Title: TG 16:1_40:9

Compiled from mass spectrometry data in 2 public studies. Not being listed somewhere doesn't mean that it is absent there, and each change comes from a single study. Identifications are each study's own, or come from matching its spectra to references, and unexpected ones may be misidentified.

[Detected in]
• liver (Mus musculus) — 1 study
• liver tumor (Mus musculus) — 1 study

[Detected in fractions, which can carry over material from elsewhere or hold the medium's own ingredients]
• SH-SY5Y cells, endolysosomes (Homo sapiens) — 1 study

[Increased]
• high fat diet vs control diet, both PBS injected, in liver of adult male C57BL/6N mice: 5.9× (n=4)